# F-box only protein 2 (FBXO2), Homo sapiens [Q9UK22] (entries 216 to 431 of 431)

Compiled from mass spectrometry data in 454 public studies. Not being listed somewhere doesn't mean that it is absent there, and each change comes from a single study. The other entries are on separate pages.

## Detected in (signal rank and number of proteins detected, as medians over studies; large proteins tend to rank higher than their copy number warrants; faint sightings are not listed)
* nasal epithelium ALI culture  rank 2900 of 4300 (1 study)
* naive T cells  rank 3300 of 5400 (1 study)
* A549 cells (Homo sapiens with Simian adenovirus Y25 with Severe acute respiratory syndrome coronavirus 2)  rank 3600 of 6400 (1 study)
* medulloblastoma  rank 4000 of 7700 (2 studies, 3600 to 4400)
* ovarian tumor  rank 4100 of 8100 (2 studies, 3600 to 4600)
* pancreatic tumor  rank 4200 of 8200 (2 studies, 3900 to 4400)
* right atrium  rank 3400 of 5300 (1 study)
* cultured breast cell line  rank 3900 of 6900 (1 study)
* liver  rank 3400 of 5300 (7 studies, 760 to 4100)
* NIH:OVCAR-3 cells  rank 3300 of 4900 (1 study)
* kidney cortex  rank 3700 of 6200 (1 study)
* SH-SY5Y cells  rank 4000 of 7000 (2 studies, 3900 to 4100)
* low-grade serous ovarian carcinoma cell lines  rank 3500 of 5500 (1 study)
* placenta barrier model  rank 4000 of 7000 (1 study)
* hESC-derived organoids  rank 4100 of 7200 (1 study)
* A549 cells  rank 4300 of 8000 (8 studies, middle half 3300 to 5400)
* iPSC-derived neuronal cells  rank 4200 of 7600 (1 study)
* embryoid bodies  rank 4100 of 7200 (1 study)
* MDA-MB-231 cells  rank 4300 of 7800 (4 studies, 450 to 5800)
* embryonic stem cells  rank 4200 of 7200 (5 studies, 700 to 6500)
* MCF10A cells  rank 4200 of 7200 (5 studies, 1800 to 4800)
* cancer cell lines  rank 4200 of 6900 (2 studies, 3900 to 4400)
* liver metastasis  rank 4200 of 7000 (1 study)
* telencephalic organoids  rank 3900 of 5900 (1 study)
* T24 cells  rank 4500 of 7700 (2 studies, 2200 to 6800)
* astrocytes (Homo sapiens with Severe acute respiratory syndrome coronavirus 2)  rank 3900 of 5600 (1 study)
* iPSC-derived microglia  rank 4200 of 6500 (1 study)
* iPSC-derived astrocytes (Homo sapiens with JC polyomavirus)  rank 4600 of 7600 (1 study)
* MCF-7 cells  rank 4600 of 7600 (4 studies, 3600 to 5300)
* HFFF-TERT fibroblasts (Homo sapiens with Human betaherpesvirus 5)  rank 4700 of 7800 (1 study)
* NCI-H929 cells  rank 5000 of 8500 (1 study)
* HFFF2 cells (Homo sapiens with Human betaherpesvirus 5)  rank 4500 of 6800 (1 study)
* MDA-MB-468 cells  rank 5100 of 8800 (2 studies, 3500 to 6800)
* gastric cancer cell lines  rank 4800 of 7500 (1 study)
* A549-hACE2 cells  rank 4600 of 6700 (1 study)
* LNCaP AI cells  rank 4700 of 6700 (1 study)
* pancreatic neuroendocrine neoplasm  rank 4800 of 7000 (1 study)
* HEK293T cells  rank 5300 of 8300 (2 studies, 4700 to 5900)
* U2OS cells  rank 5300 of 8000 (1 study)
* MD55A3 cells  rank 5200 of 7700 (1 study)
* SW620 cells  rank 5400 of 7900 (1 study)
* ARPE-19 cells  rank 5500 of 8300 (1 study)
* A375 cells  rank 5600 of 8600 (2 studies, 5300 to 6000)
* SU.86.86 cells  rank 5500 of 7900 (1 study)
* LP-1 cells  rank 5600 of 8100 (1 study)
* kidney tubular epithelial cells  rank 6100 of 9200 (1 study)
* foreskin fibroblasts  rank 6200 of 9000 (1 study)
* LS180 cells  rank 6800 of 11000 (1 study)
* colorectal tumor  rank 6600 of 10000 (1 study)

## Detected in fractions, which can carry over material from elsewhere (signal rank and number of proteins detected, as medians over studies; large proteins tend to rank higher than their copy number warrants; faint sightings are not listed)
* SiHa cells, cytoplasm  rank 63 of 2200 (1 study)
* spinal cord, synaptoneurosomes  rank 180 of 5500 (1 study)
* frontal cortex, sarkosyl-insoluble fraction  rank 140 of 2100 (1 study)
* substantia nigra, neuromelanin granules  rank 170 of 1800 (1 study)
* spinal cord, insoluble fraction  rank 110 of 690 (1 study)
* cerebral cortex, insoluble fraction  rank 160 of 1200 (1 study)
* angular gyrus, Sarkosyl-soluble fraction  rank 300 of 4000 (1 study)
* angular gyrus, sarkosyl-insoluble fraction  rank 410 of 7500 (1 study)
* prefrontal cortex, large extracellular vesicles  rank 150 of 1100 (1 study)
* brain white matter, myelin  rank 480 of 4600 (1 study)
* frontal cortex, high-speed pellet  rank 260 of 1100 (1 study)
* HCT116 cells, cytoplasm  rank 440 of 3200 (1 study)
* HepG2 cells, culture medium  rank 260 of 1100 (1 study)
* MIHA cells, extracellular vesicles  rank 350 of 1800 (1 study)
* substantia nigra pars compacta, neuromelanin granules  rank 300 of 1200 (1 study)
* Caco-2 cells, culture medium  rank 460 of 2100 (2 studies, 330 to 590)
* retina, lysis buffer extract  rank 700 of 4400 (1 study)
* cerebral cortex, microvessels  rank 870 of 6100 (1 study)
* white matter, extracellular vesicles  rank 680 of 3500 (1 study)
* HCT116 cells, membranes  rank 740 of 3800 (1 study)
* cerebral cortex, synaptoneurosomes  rank 1000 of 5400 (1 study)
* retina, RIPA buffer extract  rank 1200 of 4600 (1 study)

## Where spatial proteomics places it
* cytosol  iNeurons, A549 cells

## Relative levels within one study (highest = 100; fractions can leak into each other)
* pleura cancer cell lines 100, soft tissue cancer cell lines 85, ovary cancer cell lines 61, upper aerodigestive tract cancer cell lines 50, down to haematopoietic and lymphoid cancer cell lines 15
* HCC70 cells 100, HCC1569 cells 72, HCC1937 cells 49, BT-549 cells 20, down to HCC1954 cells 15
* SUM149PT cells 100, MDA-MB-157 cells 33, HCC38 cells 32, T47D cells 27, down to CAL-51 cells 15
* HCC1937 cells 100, SUM185PE cells 77, HCC2157 cells 31, MDA-MB-468 cells 27, down to BT-549 cells 16
* induced pluripotent stem cells 100, embryoid bodies 48, foreskin fibroblasts 9
* TT cells 100, KYSE-270 cells 57, SU.86.86 cells 17
* embryonic stem cells 100, 2102Ep cells 32
* induced pluripotent stem cells 100, iPSC-derived endothelial cells 8
* HCT116 cells 100, U2OS cells 6, HEK293T cells 5, RPE1 cells 2
* HepG2 cells 100, HuH-6 cells 96, SNU-182 cells 83, Huh7 cells 40, down to HuH-1 cells 1
* NCI-H2030 cells 100, NCI-H1975 cells 77, A431 cells 66, MCF7 cells 9
* MIA PaCa-2 cells 100, HPAC cells 86, PANC-1 cells 60, Panc 10.05 cells 4, down to SW1990 cells 3
* HepG2 cells 100, GAMG cells 3, LNCaP cells 1, HEK293 cells 1, down to MCF7 cells 1
* HepG2 cells 100, Huh-6 cells 95, SNU-182 cells 83, Huh7 cells 39, down to HuH-1 cells 1
* NCI-H23 cells culture medium 100, NCI-H1437 cells culture medium 37, NCI-H1975 cells culture medium 11
* OVSAHO cells 100, CaOV3 cells 93, KURAMOCHI cells 64, A2780 cells 15, down to JHOC-5 cells 2

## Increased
* Entamoeba histolytica infection vs uninfected — 3D intestinal tissue model of human colon — 2.1x (n=3)
* gefitinib (48 h) vs untreated, both with control siRNA — human A431 epidermoid carcinoma cells — 1.3x (n=3)
* gefitinib (48 h) vs untreated, both with BCL6 siRNA — human A431 epidermoid carcinoma cells — 1.4x (n=3)
* actinomycin D + nutlin-3a vs untreated — human A549 lung carcinoma cells (lysate) — 44x (n=3)
* bleomycin (60 ug/mL, 72 h) vs DMSO control — human A549 lung adenocarcinoma cells — 2.9x (n=5)
* cisplatin vs dimethylformamide vehicle — human A549 lung carcinoma cells — 2x (n=5)
* 4 Gy ionizing radiation vs unirradiated, both PRDX6 knockdown — human A549 lung carcinoma cells — 1.8x (n=3)
* SARS-CoV-2 infection vs mock — primary human brain astrocytes cultured from healthy cortical tissue — 1.4x (n=3)
* subarachnoid hemorrhage vs control — cerebrospinal fluid from human patients — 2.5x (n=4)
* neurons vs neural progenitor cells — cortical neurons differentiated from human induced pluripotent stem cells vs neural progenitor cells differentiated from human induced pluripotent stem cells — quantified only in Neurons (n=6)
* cortical organoids (BrainPhys medium) vs undifferentiated iPSCs — 10-week cortical organoids differentiated from human induced pluripotent stem cells vs human induced pluripotent stem cells (UCLiOO017-A-1 line) — 5.3x (n=3)
* covalent PIN1 inhibitor CL41 vs DMSO — cultured human cells — 1.4x (n=2)
* leader vs follower subpopulation — conditioned medium of human H1299 leader subpopulation cells vs conditioned medium of human H1299 follower subpopulation cells — quantified only in Leader (n=4)
* 14 days of differentiation (PBS) vs undifferentiated — human neural stem cells differentiated in culture for 14 days vs human neural stem cells in culture — quantified only in PBS (n=3)
* 5 µM FRB44 vs untreated — patient-derived GNS166 glioma stem cells cultured as adherent neural stem cell cultures — 3.9x (n=4)
* 5 µM FRB56 vs untreated — patient-derived GNS166 glioma stem cells cultured as adherent neural stem cell cultures — 4x (n=4)
* NUP58 hypomorphic mutant clones vs empty vector control, both early passage — human HAP1 cells — 1.4x (n=3)
* auranofin vs untreated control — human HCT116 colorectal carcinoma cells — 1.6x (n=3)
* hypoxia (1% O2, 1 week) vs normoxia (21% O2) — human HEK293 wild-type cells — 2.3x (n=3)
* chronic heat stress 39 °C for 4 days vs 37 °C, Hsp90β knockout — human HEK293T cells — 2.6x (n=3)
* 10-fold excess cysteine vs complete medium (24 h) — human HEK293T cells — 1.8x (n=4)
* day 12 of hepatogenic differentiation vs day 0 undifferentiated — human induced pluripotent stem cells undergoing hepatogenic differentiation — 2.7x (n=4)
* day 12 of HC3X differentiation vs day 0 undifferentiated — human induced pluripotent stem cells undergoing hepatogenic differentiation — 2.9x (n=4)
* day 20 of HC3X differentiation vs day 0 undifferentiated — human induced pluripotent stem cells undergoing hepatogenic differentiation — 4.1x (n=4)
* PHD2 and GSTP1 double knockout vs control — human HT29 colorectal cancer cells — 3x (n=3)
* Inflachromene (5 days) vs untreated — proliferative early-passage human IMR90 lung fibroblasts — quantified only in Inflachromene (n=3)
* replicative senescence vs proliferative — human IMR90 lung fibroblasts — 2.1x (n=4)
* replicative senescence vs proliferative, both treated with 8 uM Bortezomib for 4 h — human IMR90 lung fibroblasts — 1.8x (n=4)
* induced hepatocytes vs iPSCs, both control — induced hepatocytes differentiated from human iPSCs in culture vs human induced pluripotent stem cells — 4.7x (n=5)
* day 40 neurons vs undifferentiated iPSCs — human iPSC-derived NGN2-induced glial-free excitatory neurons (igNeurons) differentiated from iPSCs — 2.3x (n=3)
* ATG12 knockout vs wild type — human H9 embryonic stem cell-derived induced neurons at day 20 of differentiation — 1.3x (n=4)
* day 7 of neuronal induction vs undifferentiated iPSCs — human iPSC-derived cells carrying doxycycline-inducible NGN2, cultured feeder-free — 2x (n=3)
* day 14 of neuronal induction vs undifferentiated iPSCs — human iPSC-derived cells carrying doxycycline-inducible NGN2, cultured feeder-free — 2.4x (n=3)
* iPSC 201B7 vs parental dermal fibroblasts — human induced pluripotent stem cells 201B7 vs human dermal fibroblasts HDF1388 in culture — 21x (n=3)
* passage 0 vs day 17 of differentiation — human induced pluripotent stem cells differentiated into keratinocytes in culture — 1.8x (n=5)
* day 14 of neuronal differentiation vs undifferentiated iPSCs — human KOLF2.1J iPSCs differentiated into neurons in culture — 1.9x (n=5)
* day 21 of neuronal differentiation vs undifferentiated iPSCs — human KOLF2.1J iPSCs differentiated into neurons in culture — 2.2x (n=5)
* day 28 of neuronal differentiation vs undifferentiated iPSCs — human KOLF2.1J iPSCs differentiated into neurons in culture — 3x (n=5)
* day 5 vs day 3 of doxycycline-induced NGN3 differentiation — human NGN3-inducible iPSC-derived neurons (NGN3m line) differentiated in culture — 2.2x (n=3)
* day 11 of differentiation vs day 0 iPSCs — human Ff-I01 iPSCs differentiated into hepatocyte-like cells in 2D culture — 1.5x (n=3)
* day 13 of differentiation vs day 0 iPSCs — human Ff-I01 iPSCs differentiated into hepatocyte-like cells in 2D culture — 3.6x (n=3)
* day 17 of differentiation vs day 0 iPSCs — human Ff-I01 iPSCs differentiated into hepatocyte-like cells in 2D culture — 5.5x (n=2)
* day 21 of differentiation vs day 0 iPSCs — human Ff-I01 iPSCs differentiated into hepatocyte-like cells in 2D culture — 11x (n=3)
* RNF19B activation vs non-targeting control, both after CTL019 CAR-T cells — human JeKo-1 mantle cell lymphoma cells with CRISPR activation — 2.1x (n=3)
* day 15 of differentiation vs day 0, wild type — human LUHMES cells differentiated towards neurons in culture — quantified only in WT day 15 (n=3)
* co-culture with neural progenitor cells vs spheroids alone — human MCF-7 breast cancer cells FACS-sorted from 3D spheroids — 1.4x (n=4)
* tamoxifen-resistant (TAMR) vs parental, both serum-starved and unstimulated — human MCF7 breast cancer cells — 2.4x (n=3)
* long-term estrogen-deprived (LTED) cells in their own estrogen-free medium vs parental cells in normal medium — human MCF7 breast cancer cells — 2x (n=3)
* tamoxifen-resistant (TAMR) cells with 4-hydroxytamoxifen vs parental cells in normal medium — human MCF7 breast cancer cells — 1.7x (n=3)
* RMC-7977 (168 h) vs DMSO — human PANC-1 pancreatic cancer cells — 2.5x (n=3)
* day 59 duct-like organoids vs day 13 pancreatic progenitors — pancreatic cells differentiated in vitro from human embryonic stem cell line HUES8 — 1.3x (n=3)
* day 3 vs day 0 of neuronal induction, 2D culture — human ReNcell neural stem cells differentiated into neurons — 4.7x (n=2)
* day 8 vs day 0 of neuronal induction, 2D culture — human ReNcell neural stem cells differentiated into neurons — 5x (n=2)
* day 18 vs day 0 of neuronal induction, 2D culture — human ReNcell neural stem cells differentiated into neurons — 4.4x (n=2)
* day 3 vs day 0 of neuronal induction, 3D culture — human ReNcell neural stem cells differentiated into neurons — 1.9x (n=2); this study has 2 more such comparisons
* KSFM vs MEM culture medium in RWPE-1 cells — human RWPE-1 benign prostate epithelial cells — 1.5x (n=3)
* differentiated vs undifferentiated, wild type — human SH-SY5Y neuroblastoma cells — quantified only in Diff WT (n=3)
* FT671 vs DMSO, undifferentiated — human SH-SY5Y neuroblastoma cells — 13x (n=3)
* retinoic acid in 10% FBS for 6 days vs undifferentiated — human SH-SY5Y neuroblastoma cells — 2x (n=3)
* retinoic acid then retinoic acid plus TPA in 10% FBS for 6 days vs undifferentiated — human SH-SY5Y neuroblastoma cells — 3.6x (n=3)
* retinoic acid in 3% FBS for 6 days vs undifferentiated — human SH-SY5Y neuroblastoma cells — 2.7x (n=3)
* retinoic acid then retinoic acid plus TPA in 3% FBS for 6 days vs undifferentiated — human SH-SY5Y neuroblastoma cells — 2.9x (n=3)
* differentiation for 10 days vs undifferentiated, wild type — human SH-SY5Y neuroblastoma cells — 1.9x (n=3)
* synovial sarcoma vs undifferentiated pleomorphic sarcoma — formalin-fixed paraffin-embedded soft tissue sarcoma tumours from patients — 14x (n=8)
* hypoxia vs normoxia, both at pH 6.4 — human SW1222 colorectal cancer cells — 2.1x (n=3)
* Pladienolide B (1.5 nM, 48 h) vs untreated — human SW620 colorectal adenocarcinoma cells — 1.4x (n=3)
* Nutlin-3a (24 h) vs DMSO, in parental cells — human U2OS osteosarcoma cells — 1.6x (n=10)
* MS chronic inactive lesion vs control white matter — laser-microdissected formalin-fixed post-mortem human brain tissue — 2.3x (n=3)
* aging vs control — human WI-38 fibroblast cells — 2.3x

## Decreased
* 22Rv1 prostate cancer cells vs benign RWPE-1 cells, both in MEM — human 22Rv1 prostate cancer cells vs human RWPE-1 benign prostate epithelial cells — quantified only in RWPE-1 MEM (n=3)
* riboflavin-deficient vs 1 µM riboflavin medium, 144 h — human A375 melanoma cells — 1.6x (n=5)
* triple-negative breast tumor vs matched adjacent non-tumor tissue — surgically resected breast tissue from patients with triple-negative breast cancer — 4x (n=9)
* 3D culture vs 2D culture — human C3A hepatocellular carcinoma cells — 1.6x (n=3)
* high-grade (degraded) vs low-grade (intact) cartilage from the same patients — chondrocytes freshly isolated from knee cartilage of people with osteoarthritis — 1.3x (n=68)
* development group (neonates and infants) vs children and adults — brain microvessels isolated from post-mortem human cortex — 4x (n=10)
* day 25 vs day 0 of differentiation — human cerebral organoids derived from stem cells — 1.6x (n=4)
* day 43 vs day 0 of differentiation — human cerebral organoids derived from stem cells — 1.7x (n=4)
* day 70 vs day 0 of differentiation — human cerebral organoids derived from stem cells — 1.5x (n=4)
* embryoid bodies vs iPSCs — embryoid bodies differentiated from human hi12 iPSCs vs human hi12 induced pluripotent stem cells — 2x (n=3)
* neoplastic parenchyma vs histologically healthy acinar parenchyma — microdissected parenchymal regions of pancreas from pancreatic ductal adenocarcinoma patients — 45x (n=9)
* cerebral amyloid angiopathy vs non-demented controls (Braak 0-3) — frontal cortex tissue homogenates from human donors — 2x (n=5)
* BRG1 knockout after 8 months vs early time point — human HCT116 colorectal cancer cells — 1.3x (n=2)
* chronic heat stress 39 °C for 1 day vs 37 °C, wild type — human HEK293T cells — 2.4x (n=3)
* serum-free substitute vs fetal bovine serum at seeding, 1 week culture — 3D spheroids of primary human hepatocytes — 4.6x (n=4)
* serum-free substitute vs fetal bovine serum at seeding, 2 weeks culture — 3D spheroids of primary human hepatocytes — 4.3x (n=4)
* serum-free substitute vs fetal bovine serum at seeding, 3 weeks culture — 3D spheroids of primary human hepatocytes — 2.1x (n=4)
* PRMT6 knockout vs none, both in JMJD5 knockout cells — human HepG2 cells — 1.9x (n=3)
* MERS-CoV infection (24 h) vs mock — human Huh7 hepatoma cells — 1.3x (n=3)
* day 2 vs day 0 of neuronal differentiation — H9 human embryonic stem cells differentiating into induced neurons by NGN2 induction — 1.5x (n=2)
* day 4 vs day 0 of neuronal differentiation — H9 human embryonic stem cells differentiating into induced neurons by NGN2 induction — 2.1x (n=2)
* day 6 vs day 0 of neuronal differentiation — H9 human embryonic stem cells differentiating into induced neurons by NGN2 induction — 1.7x (n=2)
* day 8 vs day 0 of neuronal differentiation — H9 human embryonic stem cells differentiating into induced neurons by NGN2 induction — 1.5x (n=2); this study has 2 more such comparisons
* day 60 vs day 5 of maturation, cTnC D65A mutant — human iPSC-derived cardiomyocytes — 5.6x (n=3)
* iPSC-derived endothelial cells (day 21) vs undifferentiated iPSCs — human iPSC-derived endothelial cells vs human induced pluripotent stem cells — 10x (n=3)
* day 7 of differentiation vs day 0 iPSCs — human Ff-I01 iPSCs differentiated into hepatocyte-like cells in 2D culture — 1.8x (n=3)
* day 9 of differentiation vs day 0 iPSCs — human Ff-I01 iPSCs differentiated into hepatocyte-like cells in 2D culture — 1.8x (n=3)
* large cell neuroendocrine carcinoma vs adenocarcinoma — early-stage non-small cell lung cancer tumours — 1.7x (n=10)
* JPH203 vs untreated — human MIA PaCa-2 pancreatic cancer cells — 1.3x (n=3)
* neural progenitor cells vs pluripotent stem cells — neural progenitor cells differentiated from human induced pluripotent stem cells vs human induced pluripotent stem cells — quantified only in iPSC (n=6)
* pancreatic ductal adenocarcinoma vs normal — formalin-fixed paraffin-embedded pancreas tissue from people — 2.2x (n=9)
* PC3 prostate cancer cells vs benign RWPE-1 cells, both in MEM — human PC3 prostate cancer cells vs human RWPE-1 benign prostate epithelial cells — 3.1x (n=3)
* fragile X syndrome vs control — neurons differentiated from human pluripotent stem cells — 2.7x (n=4)
* 48 h after enzymatic dissociation vs undissociated monolayer — human induced pluripotent stem cell-derived retinal pigment epithelium monolayers — 1.5x (n=3)
* SW620 vs SW480 cells — human SW620 colorectal adenocarcinoma cells vs human SW480 colorectal adenocarcinoma cells — 1.3x (n=3)
* CPSF6 knockdown vs non-silencing control, both at 37 °C — human U-2 OS osteosarcoma cells — 1.5x (n=4)

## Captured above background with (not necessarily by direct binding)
* cetuximab (EGFR) pull-down vs mouse IgG, CL68 cells — immunoprecipitates from human CL68 lung adenocarcinoma cells (EGFR Del19/T790M) — quantified only in CL68 EGFR (n=3)
* FLAG-BAD pull-down vs empty vector pull-down — anti-FLAG pull-downs from human HKE3 colon cancer cells — 2.8x (n=6)
* HA-ApoE pull-down vs untagged control — anti-HA pull-downs from human Huh-7.5 hepatoma cells transfected with HCV Jc1 RNA — 7.3x (n=3)
* HA-E2 pull-down vs untagged Jc1 control — anti-HA pull-downs from human Huh-7.5 hepatoma cells transfected with HCV Jc1 RNA — 22x (n=3)

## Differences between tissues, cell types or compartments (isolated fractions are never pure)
* late vs early endosomes, infected without amphotericin B — Homo sapiens A549 cells — 2.9x higher (n=3)
* density fraction 4 (endo-lysosomal-enriched EVs) vs fraction 1 (plasma membrane-enriched EVs) — extracellular vesicles isolated by density gradient from postmortem brain tissue of individuals with Alzheimer's disease — 2.5x higher (n=8)
* density fraction 8 vs fraction 1 — extracellular vesicles isolated by density gradient from postmortem brain tissue of individuals with Alzheimer's disease — 2.7x higher (n=5)
* nucleus vs cytosol, resting cells — Homo sapiens CD4+ T cells — 5x lower (n=3)
* membrane/organelle fraction vs cytosol, resting cells — Homo sapiens CD4+ T cells — 3.4x lower (n=3)
* isolated cerebral vessels vs bulk cortical tissue — cortical brain tissue of healthy adult humans — 6.4x lower (n=4)
* cultured fibroblasts vs cultured keratinocytes — Homo sapiens — quantified only in keratinocytes (n=5)
* embryonic stem cells vs foreskin fibroblasts — Homo sapiens — quantified only in hESCs (n=3)
* fibroblasts vs iPSCs — Homo sapiens — 11x lower (n=3)
* HCT116 vs HCT15 cells, both with BSA vehicle — Homo sapiens — 3.8x higher (n=6)
* HUVECs vs iPSCs — Homo sapiens — quantified only in iPSC (n=3)
* KURAMOCHI vs OVSAHO cells — Homo sapiens — 1.6x lower (n=6)
* KURAMOCHI vs NIHOVCAR3 cells — Homo sapiens — 9.1x higher (n=6)
* nucleus vs whole cell input — human neural stem cells — 1.9x lower (n=4)
* nucleus vs cytosol — human neural stem cells — 2.3x lower (n=4)
* islets vs exocrine tissue, non-pregnant — Homo sapiens — 1.8x lower (n=6)
* large EVs vs small EVs, both from non-demented controls — Homo sapiens prefrontal cortex — 3.9x higher (n=3, technical repeats)
* SCC-25 cells vs HSC-6 cells — Homo sapiens — 2.7x higher (n=3)
* purified myelin vs white matter homogenate — Homo sapiens white matter — 5.3x lower (n=2)